== atp6v1e1a (ATPase H+-transporting V1 subunit E1a) in Danio rerio ==

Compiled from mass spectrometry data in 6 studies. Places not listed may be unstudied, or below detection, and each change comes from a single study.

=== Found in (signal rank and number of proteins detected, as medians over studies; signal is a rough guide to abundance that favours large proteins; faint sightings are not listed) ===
* embryo; rank 920 of 3800 (1 study)
* sperm; rank 1600 of 4700 (1 study)
* atrium; rank 1700 of 5300 (1 study)
* PAC2 cells; rank 2000 of 6400 (1 study)
* ventricle; rank 2000 of 5000 (1 study)
* liver; rank 2100 of 5200 (1 study)
* larval trunk; rank 3700 of 6800 (1 study)